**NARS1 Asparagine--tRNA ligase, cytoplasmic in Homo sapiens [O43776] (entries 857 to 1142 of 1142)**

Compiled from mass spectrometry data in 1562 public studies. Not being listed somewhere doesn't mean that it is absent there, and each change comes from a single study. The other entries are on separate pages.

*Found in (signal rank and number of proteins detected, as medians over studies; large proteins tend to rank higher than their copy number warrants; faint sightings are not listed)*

- gingival crevicular fluid (Homo sapiens with microbial community) [rank 1600 of 2500 (1 study)]
- pheochromocytoma cells [rank 2000 of 3600 (1 study)]
- SCC-25 cells [rank 2000 of 3300 (1 study)]
- HSC-6 cells [rank 2100 of 3200 (1 study)]
- occipital artery [rank 2400 of 4200 (1 study)]

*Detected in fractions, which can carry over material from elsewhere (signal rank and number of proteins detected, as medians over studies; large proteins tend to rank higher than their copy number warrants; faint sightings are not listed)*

- HepG2 cells, culture medium [rank 46 of 1100 (1 study)]
- RPMI 8226 cells, cell surface [rank 71 of 1700 (1 study)]
- fibroblasts, cytosol [rank 140 of 6100 (1 study)]
- C-33 A cells, cytoplasm [rank 94 of 2300 (1 study)]
- fibroblasts, cytosol (Homo sapiens with Murine respirovirus) [rank 150 of 5900 (1 study)]
- MHCC97L cells, extracellular vesicles [rank 88 of 1500 (1 study)]
- naive pluripotent stem cells, chromatin [rank 190 of 5600 (1 study)]
- RT4 cells, amyloid fraction [rank 95 of 1300 (1 study)]
- MHCCLM3 cells, extracellular vesicles [rank 120 of 1500 (1 study)]
- HL-60 cells, nucleus [rank 140 of 1900 (1 study)]
- IMR-90 cells, insoluble fraction [rank 280 of 7300 (1 study)]
- DiFi cells, extracellular nanoparticles [rank 130 of 1300 (1 study)]
- U-87 MG cells, extracellular vesicles [rank 54 of 210 (1 study)]
- HEK293 cells, soluble fraction [rank 270 of 4300 (1 study)]
- iPSC-derived cortical neurons, insoluble fraction [rank 240 of 3200 (1 study)]
- lung cancer cell lines, culture medium [rank 280 of 4100 (1 study)]
- brain microvascular endothelial cells, culture medium [rank 180 of 1700 (1 study)]
- MDS-L cells, nucleus [rank 220 of 2400 (1 study)]
- foreskin fibroblasts, cytoplasm [rank 350 of 5900 (1 study)]
- MEG-01 cells, secretome [rank 220 of 2300 (1 study)]
- MDA-MB-231 cells, culture medium [rank 250 of 2700 (3 studies, 200 to 410)]
- MIHA cells, extracellular vesicles [rank 210 of 1800 (1 study)]
- cancer-associated myofibroblasts, culture medium [rank 160 of 1000 (1 study)]
- HEK293 cells, cytosol [rank 300 of 3500 (1 study)]
- HCT116 cells, cytoplasm [rank 280 of 3000 (2 studies, 160 to 400)]
- MIA PaCa-2 cells, soluble fraction [rank 230 of 2000 (1 study)]
- KM12L4a cells, culture medium [rank 270 of 2700 (1 study)]
- engineered vascular tissue, ECM-enriched extract (guanidine) [rank 460 of 7800 (1 study)]
- MOLM-13 cells, mitochondria [rank 240 of 2100 (1 study)]
- H1703 cells, culture medium [rank 170 of 1100 (1 study)]
- LNCaP cells, extracellular vesicles [rank 330 of 3800 (1 study)]
- seminal plasma, extracellular vesicles [rank 250 of 2200 (1 study)]
- OE21 cells, culture medium [rank 190 of 1200 (1 study)]
- fetal cortex cerebroids, cellular CHAPS-soluble fraction [rank 300 of 2700 (1 study)]
- K562 cells, extracellular vesicles [rank 240 of 1700 (2 studies, 170 to 320)]
- A549 cells, early endosomes (Homo sapiens with Influenza A virus) [rank 530 of 7400 (1 study)]
- Jurkat cells, extracellular vesicles [rank 400 of 4100 (2 studies, 270 to 530)]
- pancreatic cancer cell lines, culture medium [rank 410 of 4100 (1 study)]
- MDA-MB-468 cells, culture medium [rank 320 of 2400 (1 study)]
- MOLM-14 cells, extracellular vesicles [rank 340 of 2800 (1 study)]
- BEAS-2B cells, cytoplasm [rank 400 of 3800 (1 study)]
- engineered vascular tissue, soluble extract [rank 590 of 8100 (1 study)]
- DOK cells, migrasomes [rank 320 of 2300 (1 study)]
- SUIT-2 cells, culture medium [rank 300 of 1900 (1 study)]
- fibroblasts, culture medium [rank 250 of 1300 (1 study)]
- MDA-MB-231 cells, cytosol [rank 450 of 4200 (1 study)]
- LN-308 cells, culture medium [rank 220 of 1100 (1 study)]
- HNSCC cell lines, culture medium [rank 380 of 3000 (1 study)]
- cancer-associated fibroblasts, culture medium [rank 450 of 4100 (1 study)]
- HPDE cells, culture medium [rank 310 of 2000 (1 study)]
- MDA-MB-231 cells, sheddome supernatant [rank 330 of 2100 (1 study)]
- vascular smooth muscle cells, extracellular vesicles [rank 460 of 3900 (1 study)]
- iPSC-derived astrocytes, extracellular vesicles [rank 450 of 3600 (1 study)]
- LAPC-4 cells, extracellular vesicles [rank 580 of 5600 (1 study)]
- RKO cells, culture medium [rank 360 of 2200 (1 study)]
- NGP cells, plasma membrane [rank 580 of 5500 (1 study)]
- HT-1197 cells, amyloid fraction [rank 300 of 1500 (1 study)]
- K562 cells, lysosomal insoluble fraction [rank 480 of 3600 (1 study)]
- Huh7 cells, culture medium [rank 300 of 1400 (1 study)]
- SiHa cells, cytoplasm [rank 370 of 2200 (1 study)]
- MIA PaCa-2 cells, culture medium [rank 420 of 2600 (2 studies, 390 to 440)]
- HCT116 cells, culture medium [rank 410 of 2400 (2 studies, 360 to 460)]
- colorectal cancer cell lines, culture medium [rank 530 of 4100 (1 study)]
- LoVo cells, culture medium [rank 390 of 2100 (1 study)]
- BEAS-2B cells, nucleus [rank 510 of 3600 (1 study)]
- LS1034 cells, culture medium [rank 640 of 5700 (1 study)]
- iPSC-derived cardiac fibroblast matrix, decellularized extracellular matrix [rank 660 of 5700 (1 study)]
- fetal cortex cerebroids, insoluble extracellular matrix fraction [rank 440 of 2500 (1 study)]
- retina, extracellular vesicles [rank 310 of 1300 (1 study)]
- U937 cells, culture medium [rank 410 of 2100 (1 study)]
- PANC-1 cells, extracellular vesicles [rank 450 of 2500 (1 study)]
- kidney organoids, extracellular matrix [rank 530 of 3500 (1 study)]
- PC-3 cells, extracellular vesicles [rank 540 of 3600 (1 study)]
- breast cancer cell lines, culture medium [rank 350 of 1500 (1 study)]
- HBEC34-KT cells, culture medium [rank 640 of 5000 (1 study)]
- LoVo cells, extracellular vesicles [rank 400 of 2000 (1 study)]
- AMO-1 cells, cell surface [rank 430 of 2200 (1 study)]
- HUVEC, culture medium [rank 510 of 3100 (1 study)]
- virions (Human betaherpesvirus 5 with Homo sapiens) [rank 440 of 2300 (2 studies, 350 to 520)]
- pancreatic stellate cells, culture medium [rank 430 of 2100 (1 study)]
- A431 cells, culture medium [rank 320 of 1100 (1 study)]
- iPSC-derived astrocytes, extracellular vesicles (Homo sapiens with JC polyomavirus) [rank 570 of 3600 (1 study)]
- NLF cells, plasma membrane [rank 620 of 4300 (1 study)]
- pancreatic ductal adenocarcinoma cells, secretome [rank 530 of 3100 (1 study)]
- Man-13 embryonic stem cells, culture medium [rank 460 of 2300 (1 study)]
- Ewing sarcoma xenograft tumors, plasma membrane (Homo sapiens with Mus musculus) [rank 420 of 1800 (1 study)]
- PANC-1 cells, culture medium [rank 520 of 2800 (1 study)]
- HEK293F cells, cytoplasm [rank 750 of 5700 (1 study)]
- metastatic melanoma tissue, extracellular vesicles [rank 770 of 6000 (1 study)]
- NBL-S cells, plasma membrane [rank 690 of 4800 (1 study)]
- breast adipose tissue, extracellular vesicles [rank 480 of 2300 (1 study)]
- MCF-7 cells, extracellular vesicles [rank 480 of 2300 (2 studies, 470 to 490)]
- AC16 cells, extracellular vesicles [rank 460 of 2000 (1 study)]
- primary NK cells, extracellular vesicles [rank 430 of 1700 (1 study)]
- A549 cells, late endosomes (Homo sapiens with Influenza A virus) [rank 890 of 7200 (1 study)]
- plasma cells, cell surface [rank 640 of 3500 (1 study)]
- COLO 205 cells, culture medium [rank 510 of 2200 (1 study)]
- KG-1a cells, SMA-resistant membranes [rank 560 of 2700 (1 study)]
- glioblastoma cells, mitochondria-associated membranes [rank 940 of 7500 (1 study)]
- trophectoderm stem cells, extracellular vesicles [rank 520 of 2300 (1 study)]
- pancreatic cancer cell lines, cell surface [rank 650 of 3600 (1 study)]
- Caco-2 cells, culture medium [rank 490 of 2000 (1 study)]
- kidney organoids, cellular fraction [rank 700 of 4100 (1 study)]
- pancreatic cancer stem cells, culture medium [rank 410 of 1400 (1 study)]
- bronchoalveolar lavage fluid, depleted of abundant proteins [rank 460 of 1700 (1 study)]
- HEK293F cells, cytosol [rank 600 of 2900 (1 study)]
- BLaER1 cells, chromatin [rank 780 of 4800 (1 study)]
- HD-MB03 cells, nucleus [rank 530 of 2200 (1 study)]
- MCF10A cells, extracellular vesicles [rank 520 of 2100 (1 study)]
- nasal epithelial cells, mucus [rank 720 of 4000 (1 study)]
- angular gyrus, Sarkosyl-soluble fraction [rank 730 of 4000 (1 study)]
- white matter, extracellular vesicles [rank 680 of 3500 (1 study)]
- virions (Zaire ebolavirus with Homo sapiens) [rank 670 of 3300 (1 study)]
- myotubes, culture medium [rank 580 of 2500 (1 study)]
- glioblastoma cells, culture medium [rank 560 of 2300 (2 studies, 480 to 640)]
- cerebral cortex, synaptoneurosomes [rank 860 of 5400 (1 study)]
- IMR-5 cells, plasma membrane [rank 800 of 4500 (1 study)]
- bronchial epithelial cells, mucus [rank 770 of 4000 (1 study)]
- HEK293T cells, extracellular vesicles [rank 790 of 4200 (1 study)]
- 16HBE14o- cells, microvesicles [rank 760 of 3800 (1 study)]
- HCT116 cells, membranes [rank 690 of 3100 (2 studies, 370 to 1000)]
- retinal pigment epithelium, mitochondria-enriched fraction [rank 810 of 4100 (1 study)]
- K562 cells, lysosomes [rank 770 of 3700 (1 study)]
- hippocampus, lysis buffer extract [rank 830 of 4300 (1 study)]
- HT-29 cells, culture medium [rank 600 of 2200 (1 study)]
- appendix, lysosome-enriched fraction [rank 610 of 2100 (1 study)]
- SH-SY5Y cells, plasma membrane [rank 930 of 4600 (1 study)]
- NB-EBC1 cells, plasma membrane [rank 990 of 5000 (1 study)]
- apoptotic bodies, extracellular vesicles [rank 670 of 2200 (1 study)]
- spinal cord, synaptoneurosomes [rank 1100 of 5500 (1 study)]
- ASC52telo cells, extracellular vesicles [rank 890 of 3700 (1 study)]
- hippocampus, RIPA buffer extract [rank 950 of 4200 (1 study)]
- L363 cells, cell surface [rank 800 of 3000 (1 study)]
- HCT116 cells, nucleus [rank 970 of 4100 (2 studies, 760 to 1200)]
- IMR-90 cells, soluble fraction [rank 1300 of 7100 (1 study)]
- SW480 cells, culture medium [rank 1200 of 5100 (1 study)]
- HEK293T cells, microsomes [rank 1200 of 5600 (1 study)]
- 16HBE14o- cells, microvesicles (Homo sapiens with Mycobacteroides abscessus) [rank 1100 of 4500 (1 study)]
- NCCIT cells, membranes [rank 970 of 3400 (1 study)]
- H1299 cells, nuclear inclusions [rank 960 of 3300 (1 study)]
- colorectal cancer organoids, culture medium [rank 1000 of 3700 (1 study)]
- angular gyrus, sarkosyl-insoluble fraction [rank 1500 of 7500 (1 study)]
- HEK293 cells, nucleoplasm [rank 1200 of 4000 (1 study)]
- neuroblastoma xenograft, plasma membrane [rank 1300 of 4400 (1 study)]

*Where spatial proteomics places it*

- cytosol [U2OS cells, Flp-In 293 cells, HFFF2 cells, HEK293 cells, SGBS adipocytes, SGBS preadipocytes, THP-1 cells, iNeurons, HaCaT cells, iPSC-CMs, CFBE41o- cells, A549 cells]
- cytoplasm [MRC-5 cells, fibroblasts, liver, HCT116 cells]

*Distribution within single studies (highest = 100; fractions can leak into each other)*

- PC-3 cells 100, RERF-LC-KJ cells 37, ABC-1 cells 23
- SUM149PT cells 100, CAL-51 cells 78, HCC1143 cells 77, T47D cells 71, down to MDA-MB-157 cells 48
- induced pluripotent stem cells 100, cortical neurons 47, neural progenitor cells 44
- hepatic stellate cells 100, liver sinusoidal endothelial cells 57, Kupffer cells 22, hepatocytes 12
- BV-173 cells cell surface 100, TOM-1 cells cell surface 91, SUP-B15 cells cell surface 69, SEM cells cell surface 64, down to EBV B lymphoblastoid cells cell surface 51
- HL-60 cells 100, ME-1 cells 90, MM1 cells 85, KG-1 cells 77, down to SD-1 cells 23
- G-361 cells 100, SK-MEL-1 cells 68, A375 cells 64, SH-4 cells 61, down to SK-MEL-3 cells 47
- COR-L24 cells 100, TT cells 67, KYSE-270 cells 27, SU.86.86 cells 16
- MIA PaCa-2 cells 100, Hs 766T cells 59, PL45 cells 50, AsPC-1 cells 16
- SK-BR-3 cells membranes 100, PNT2 cells membranes 24
- SK-N-AS cells 100, Jurkat cells 89, CAL-33 cells 50, HEK293T cells 46
- HCT116 cells 100, RPE1 cells 78, U2OS cells 74, HEK293T cells 50
- PLC/PRF/5 cells 100, HepG2 cells 65, HuH-1 cells 64, Hep3B cells 59, down to SNU-387 cells 28
- SK-MEL-2 cells 100, A431 cells 96, K562 cells 95, BLM cells 89, down to MCF7 cells 39
- Panc 10.05 cells 100, HPAC cells 64, MIA PaCa-2 cells 63, PANC-1 cells 47, down to SW1990 cells 34
- JHOC-5 cells 100, A2780 cells 86, OVSAHO cells 81, IGROV1 cells 77, down to KURAMOCHI cells 23
- bone marrow reticulocytes 100, reticulocytes 18
- K562 cells 100, NOMO-1 cells 68, MOLM-16 cells 41
- fractions of MDA-MB-231 cells: small extracellular vesicles 100, motile vesicles 57, blebbisomes 47, large extracellular vesicles 36

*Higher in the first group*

- 22Rv1 prostate cancer cells vs benign RWPE-1 cells, both in MEM [human 22Rv1 prostate cancer cells vs human RWPE-1 benign prostate epithelial cells]: 2.6x (n=3)
- actinomycin D + nutlin-3a vs untreated [human A549 lung carcinoma cells (lysate)]: 1.7x (n=3)
- bone marrow (immature) reticulocytes vs circulating reticulocytes [human bone marrow reticulocytes vs human circulating reticulocytes isolated from peripheral blood]: 4.4x (n=4)
- triple-negative breast tumor vs matched adjacent non-tumor tissue [surgically resected breast tissue from patients with triple-negative breast cancer]: 1.9x (n=9)
- SARS-CoV-2 infection (24 h) vs mock [human Calu-3 cells]: 2.2x (n=3)
- 48 h after BCR stimulation vs before stimulation [primary chronic lymphocytic leukemia B cells from peripheral blood of patients, cultured ex vivo]: 1.5x (n=6)
- 96 h after BCR stimulation vs before stimulation [primary chronic lymphocytic leukemia B cells from peripheral blood of patients, cultured ex vivo]: 1.6x (n=6)
- BRG1 knockout after 8 months vs early time point [human HCT116 colorectal cancer cells]: 1.8x (n=2)
- MRPS31 knockout vs wild type [human HEK293 cells]: 1.6x (n=4)
- ATP5F1B knockout vs wild type [human HEK293 cells]: 1.5x (n=3)
- doxycycline-induced SPG7 E409Q vs uninduced (DMSO) [human HEK cells with inducible His-tagged SPG7]: 1.6x (n=5)
- TIMMDC1 knockout vs wild type [human HEK293T cells]: 1.6x (n=3)
- HNF4A DNA-binding domain deletion vs wild type, at day 16 [immature hepatocytes (day 16 of differentiation) derived from human embryonic stem cells]: 2.1x (n=4)
- 25 µM mitragynine (24 h) vs DMSO vehicle [human HT-29 colorectal adenocarcinoma cells]: 1.8x (n=5)
- serum starvation (0.01% FBS, 1 day) vs complete medium [proliferative early-passage human IMR90 lung fibroblasts]: 1.5x (n=3)
- differentiation day 4 (96 h) vs proliferating myoblasts (day -1) [immortalized human KM155C25 skeletal muscle satellite cells]: 1.5x (n=3)
- hepatocellular carcinoma tumor vs adjacent non-tumor tissue [liver tissue from patients with hepatocellular carcinoma]: 1.9x (n=124)
- hepatocellular carcinoma tumor vs matched adjacent non-tumor tissue [liver tissue of hepatocellular carcinoma patients]: 2.3x (n=8)
- severe alcohol-related hepatitis vs healthy liver [RIPA-soluble protein fraction of human liver tissue]: 2.3x (n=11)
- alcohol-related cirrhosis vs healthy liver [RIPA-soluble protein fraction of human liver tissue]: 1.6x (n=11)
- apalutamide-resistant vs parental [human LNCaP prostate cancer cells grown as 3D organoids in matrix]: 2x (n=4)
- LNCaP prostate cancer cells vs benign RWPE-1 cells, both in MEM [human LNCaP prostate cancer cells vs human RWPE-1 benign prostate epithelial cells]: 2.5x (n=3)
- TR-57 (150 nM, 48 h) vs DMSO vehicle [human MDA-MB-231 triple-negative breast cancer cells]: 1.6x (n=11)
- 100 nM crenolanib vs DMSO control [extracellular vesicles secreted by human MOLM-14 acute myeloid leukemia cells]: 1.4x (n=3)
- 10 nM crenolanib plus 50 nM HPI-1 vs DMSO control [extracellular vesicles secreted by human MOLM-14 acute myeloid leukemia cells]: 1.3x (n=3)
- CAF-induced MDSC vs immature dendritic cells [monocyte-derived myeloid cells from healthy human blood donors]: 1.7x (n=3)
- psoriatic lesional skin vs healthy skin [skin biopsies of human volunteers and psoriasis patients]: 1.9x (n=5)
- MZ1-resistant vs parental [human SUM159 breast cancer cells]: 1.7x (n=4)
- TNF plus cycloheximide (24 h) vs before treatment [culture supernatant of human THP-1 cells]: 3.1x (n=4)
- 100 mM ethanol for 48 h vs untreated [human VL-17A cells (HepG2 derivative overexpressing alcohol dehydrogenase and CYP2E1)]: 1.5x (n=5)

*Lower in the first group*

- ITM2B knockdown vs control [migrasomes purified from human 786-O renal carcinoma cells]: 1.7x (n=3)
- SARS-CoV-2 infection vs mock [primary human brain astrocytes cultured from healthy cortical tissue]: 1.5x (n=3)
- HIV-1 and SARS-CoV-2 co-infection vs mock [primary human brain astrocytes cultured from healthy cortical tissue]: 1.9x (n=3)
- ARDS vs healthy control [sorted CD14++CD16- classical blood monocytes of adults]: 2.1x (n=4)
- TNT10 nanotube surface vs untreated titanium scaffold [human bone marrow mesenchymal stem cells (hBMSCs) cultured on porous Ti-6Al-4V scaffolds for 24 h]: 3.1x (n=3)
- adipogenic differentiation (14 days) vs undifferentiated [human bone marrow-derived mesenchymal stromal cells expanded in culture]: 2.1x (n=5)
- day 25 vs day 0 of differentiation [human cerebral organoids derived from stem cells]: 1.4x (n=4)
- STM METTL3 inhibitor vs DMSO [cultured human cells]: 1.5x (n=4)
- 3D bioreactor vs 2D plate culture, supermeres [conditioned medium of human DiFi colorectal cancer cells]: 4.9x (n=3)
- neoplastic parenchyma vs histologically healthy acinar parenchyma [microdissected parenchymal regions of pancreas from pancreatic ductal adenocarcinoma patients]: 2.5x (n=9)
- chronic heat stress 39 °C for 4 days vs 37 °C, wild type [human HEK293T cells]: 1.8x (n=3)
- chronic heat stress 39 °C for 4 days vs 37 °C, Hsp90α knockout [human HEK293T cells]: 1.5x (n=3)
- day 12 of hepatogenic differentiation vs day 0 undifferentiated [human induced pluripotent stem cells undergoing hepatogenic differentiation]: 1.9x (n=4)
- day 12 of HC3X differentiation vs day 0 undifferentiated [human induced pluripotent stem cells undergoing hepatogenic differentiation]: 1.5x (n=4)
- MG132 (from 2 h after infection) vs no MG132, in vaccinia virus infection at 12 h [human HFFF-TERT fibroblasts]: 1.3x (n=3)
- venetoclax-azacitidine resistant subline vs parental [human HL-60 acute myeloid leukemia cells]: 1.6x (n=4)
- Ngn2-induced neurons (18 days) vs hiPSCs [human hiPSC-derived Ngn2-induced neurons vs human hiPSCs]: 2x (n=2)
- day 2 vs day 0 of neuronal differentiation [H9 human embryonic stem cells differentiating into induced neurons by NGN2 induction]: 1.4x (n=2)
- day 4 vs day 0 of neuronal differentiation [H9 human embryonic stem cells differentiating into induced neurons by NGN2 induction]: 1.8x (n=2)
- day 6 vs day 0 of neuronal differentiation [H9 human embryonic stem cells differentiating into induced neurons by NGN2 induction]: 2x (n=2)
- day 8 vs day 0 of neuronal differentiation [H9 human embryonic stem cells differentiating into induced neurons by NGN2 induction]: 1.8x (n=2); this study has 2 more such comparisons
- 9 days of differentiation vs undifferentiated iPSCs [human iPSC-derived NGN2-induced glial-free excitatory neurons (igNeurons) differentiated from iPSCs]: 1.8x (n=3)
- day 40 neurons vs undifferentiated iPSCs [human iPSC-derived NGN2-induced glial-free excitatory neurons (igNeurons) differentiated from iPSCs]: 2x (n=3)
- day 21 of neuronal differentiation vs undifferentiated iPSCs [human KOLF2.1J iPSCs differentiated into neurons in culture]: 1.7x (n=5)
- day 7 of differentiation vs day 0 iPSCs [human Ff-I01 iPSCs differentiated into hepatocyte-like cells in 2D culture]: 1.7x (n=3)
- day 9 of differentiation vs day 0 iPSCs [human Ff-I01 iPSCs differentiated into hepatocyte-like cells in 2D culture]: 1.8x (n=3)
- day 11 of differentiation vs day 0 iPSCs [human Ff-I01 iPSCs differentiated into hepatocyte-like cells in 2D culture]: 2.1x (n=3)
- day 13 of differentiation vs day 0 iPSCs [human Ff-I01 iPSCs differentiated into hepatocyte-like cells in 2D culture]: 2.8x (n=3); this study has 2 more such comparisons
- lung adenocarcinoma vs matched adjacent normal lung [surgically resected lung tissue from lung adenocarcinoma patients]: 1.8x (n=22)
- co-culture with neural progenitor cells vs spheroids alone [human MCF-7 breast cancer cells FACS-sorted from 3D spheroids]: 1.3x (n=4)
- wild-type COX4I1 cDNA vs empty vector [mitochondria isolated from COX4I1-knockout human MOLM-13 leukemia cells]: 1.4x (n=3)
- neural progenitor cells vs pluripotent stem cells [neural progenitor cells differentiated from human induced pluripotent stem cells vs human induced pluripotent stem cells]: 2.2x (n=6)
- pancreatic ductal adenocarcinoma vs normal [formalin-fixed paraffin-embedded pancreas tissue from people]: 2.1x (n=9)
- 500 nM brequinar (7 days) vs DMSO [human PaTu-8902 pancreatic cancer cells]: 1.6x (n=3)
- 5 uM brequinar (7 days) vs DMSO [human PaTu-8902 pancreatic cancer cells]: 1.4x (n=3)
- differentiated vs undifferentiated, wild type [human SH-SY5Y neuroblastoma cells]: 1.5x (n=3)
- oxaliplatin vs untreated, both with OGT knockdown [human SW620 colorectal cancer cells]: 4.2x (n=3)

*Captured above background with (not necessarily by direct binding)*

- BirA-ADAR1 p110 vs BirA-GFP, untreated [BioID proximity-labeling pull-downs from human Flp-In T-REx 293 cells]: quantified only in p110 untreated (n=3)
- BirA-ADAR1 p110 vs BirA-GFP, both interferon alpha 2a treated [BioID proximity-labeling pull-downs from human Flp-In T-REx 293 cells]: quantified only in p110 IFN (n=3)
- BirA-ADAR1 p110 EAA mutant vs BirA-GFP, untreated [BioID proximity-labeling pull-downs from human Flp-In T-REx 293 cells]: quantified only in p110 EAA untreated (n=3)
- BirA-ADAR1 p110 EAA mutant vs BirA-GFP, both interferon alpha 2a treated [BioID proximity-labeling pull-downs from human Flp-In T-REx 293 cells]: quantified only in p110 EAA IFN (n=3)
- RNA4.9 sense probe vs antisense probe [lncRNA RAP-MS pull-downs from human foreskin fibroblasts lytically infected with HCMV Toledo]: quantified only in RNA4.9 sense (n=2)
- anti-Protrudin immunoprecipitation vs no-antibody control [immunoprecipitates from DSP-crosslinked human HCT116 cells]: 2.1x (n=3)
- AMP-Rlig1 pull-down vs bead control, unstressed cells [pull-downs with recombinant AMP-Rlig1 from lysates of human HEK293 Rlig1-knockout cells vs pull-downs with beads alone from lysates of human HEK293 Rlig1-knockout cells]: 30x (n=3)
- K57A-Rlig1 pull-down vs bead control, unstressed cells [pull-downs with recombinant K57A-Rlig1 from lysates of human HEK293 Rlig1-knockout cells vs pull-downs with beads alone from lysates of human HEK293 Rlig1-knockout cells]: 7.8x (n=3)
- HA-CCDC127 pull-down vs mock, both in FAM136A knockout cells [anti-HA immunoprecipitates from human HEK293 Flp-In T-REx FAM136A knockout cells grown on glucose]: 2.3x (n=4)
- APEX2-SEC12 vs APEX2 alone, in TECPR2 mutant cells [human 293T cells expressing APEX2 alone or APEX2-tagged ER exit site components]: quantified only in MUT SEC12 (n=4)
- APEX2-SEC13 vs APEX2 alone, in TECPR2 mutant cells [human 293T cells expressing APEX2 alone or APEX2-tagged ER exit site components]: quantified only in MUT SEC13 (n=4)
- FAM134C homodimer pull-down vs Venus fragments alone [anti-GFP pull-downs from human HEK293T cells transiently expressing split-Venus fragments]: 2.5x (n=3)
- SFB-FAM134B pull-down vs SFB-empty pull-down, both with non-targeting siRNA [pull-downs of SFB-tagged proteins from human HEK293T cells]: 2.2x (n=3)
- FLAG-BAD pull-down vs empty vector pull-down [anti-FLAG pull-downs from human HKE3 colon cancer cells]: 2.3x (n=6)
- BirA-KINDLIN3 vs wild type, both with biotin [streptavidin pull-downs from human NB4 promyelocytic leukemia cells differentiated with ATRA for 7 days]: quantified only in BirA-KINDLIN3 + biotin (n=3)
- GFP-FAM111A wild type with doxycycline vs no doxycycline [GFP-Trap pull-downs from human U2OS cells with doxycycline-inducible GFP-FAM111 constructs]: 2.2x (n=3)

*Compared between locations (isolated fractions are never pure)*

- embryonal carcinoma cells vs foreskin fibroblasts [Homo sapiens]: 2.1x higher (n=3)
- late vs early endosomes, infected without amphotericin B [Homo sapiens A549 cells]: 1.5x lower (n=3)
- heparin cation exchange peak vs protein extract [guanidine-HCl extracts of thoracic aortic aneurysm tissue from patients]: 3x higher (n=4)
- density fraction 7 (mitochondria-enriched EVs) vs fraction 4 (endo-lysosomal-enriched EVs) [extracellular vesicles isolated by density gradient from postmortem brain tissue of individuals with Alzheimer's disease]: 1.5x lower (n=8)
- immune-enriched vs tumor-enriched cellular neighborhood [archival FFPE triple-negative breast cancer tissue, laser-microdissected cellular neighborhoods]: 1.6x lower (n=4)
- nucleus vs cytosol, resting cells [Homo sapiens CD4+ T cells]: 3.5x lower (n=3)
- membrane/organelle fraction vs cytosol, resting cells [Homo sapiens CD4+ T cells]: 2.9x lower (n=3)
- isolated cerebral vessels vs bulk cortical tissue [cortical brain tissue of healthy adult humans]: 5.1x lower (n=4)
- nucleus vs cytoplasm in mock-infected cells [Homo sapiens cultured cells]: 1.6x lower (n=4)
- cultured fibroblasts vs cultured keratinocytes [Homo sapiens]: 2.4x higher (n=5)
- supermeres vs extracellular vesicle pellet, 3D culture [conditioned medium of human DiFi colorectal cancer cells]: 5.5x lower (n=3)
- fibroblasts vs embryonic stem cells [Homo sapiens]: 1.6x lower (n=3)
- nuclear vs cytoplasmic fraction, mock-infected [Homo sapiens foreskin fibroblasts]: 5.8x lower (n=3)
- HBMEC/ciB vs hCMEC/D3 plasma membrane [Homo sapiens plasma membrane]: 1.5x higher (n=3)
- nuclear fraction vs cytoplasmic fraction [Homo sapiens HEK293F cells]: 9.4x lower (n=4)
- hepatic stellate cells vs hepatocytes [Homo sapiens]: 8.7x higher (n=3)
- HepG2 cells vs PH5CH hepatocytes [Homo sapiens]: 1.7x higher (n=3)
- KURAMOCHI vs OVSAHO cells [Homo sapiens]: 3.5x lower (n=6)
- KURAMOCHI vs NIHOVCAR3 cells [Homo sapiens]: 2.8x lower (n=6)
- KURAMOCHI vs CAOV3 cells [Homo sapiens]: 2.2x lower (n=6)
- liver sinusoidal endothelial cells vs hepatocytes [Homo sapiens]: 4.8x higher (n=3)
- MoVes vs small EVs [extracellular vesicles from human MDA-MB-231 breast cancer cells]: 1.7x lower (n=3)
- monocytes vs CD8+ T cells [Homo sapiens]: 1.8x higher (n=4)
- nucleus vs whole cell input [human neural stem cells]: 1.5x higher (n=4)
- islets vs exocrine tissue, non-pregnant [Homo sapiens]: 1.7x lower (n=6)
- small extracellular vesicles vs cell lysate [human SW620 colorectal cancer cells]: 3.1x lower (n=3)
- small membrane-bound remnants vs cell lysate [human SW620 colorectal cancer cells]: 1.9x higher (n=3)
- fibroblast-like synoviocytes vs mesenchymal stromal cells [Homo sapiens]: 1.8x lower (n=5)
- extruded nanovesicles vs whole cell lysate [Homo sapiens trophectoderm stem cells]: 2x lower (n=5)

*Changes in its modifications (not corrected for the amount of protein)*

- S88 phosphorylation (O43776): Prostetin (250 nM, 1 h) vs DMSO, both stimulated with bFGF [human D425 medulloblastoma cells]: 1.5x lower (n=3)
- S88 phosphorylation (O43776): okadaic acid vs untreated [human retinal pigment epithelial cells]: 5.4x higher (n=3)
- S88 phosphorylation (O43776): 8 days vs 0 min of differentiation [human pluripotent stem cells differentiating into cerebral organoids]: 1.4x lower (n=4)